== gpd1b Glycerol-3-phosphate dehydrogenase, Danio rerio ==

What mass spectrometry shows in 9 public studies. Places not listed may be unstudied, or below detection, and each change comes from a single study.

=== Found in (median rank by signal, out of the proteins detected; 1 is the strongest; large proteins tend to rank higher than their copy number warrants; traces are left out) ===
- liver; no. 190 of 3000 (2 studies, 120 to 260)
- ventricle; no. 360 of 5000 (1 study)
- atrium; no. 390 of 5300 (1 study)
- gastrointestinal tract; no. 280 of 1700 (1 study)
- medulla oblongata; no. 210 of 580 (1 study)
- testis; no. 300 of 1100 (1 study)
- larval trunk; no. 1700 of 5700 (1 study)
- larva; no. 1900 of 6000 (1 study)
- endothelial cells; no. 1400 of 2000 (1 study)

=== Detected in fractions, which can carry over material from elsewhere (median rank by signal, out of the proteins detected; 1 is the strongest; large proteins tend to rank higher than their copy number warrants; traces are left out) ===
- retina photoreceptors, outer segments; no. 290 of 1000 (1 study)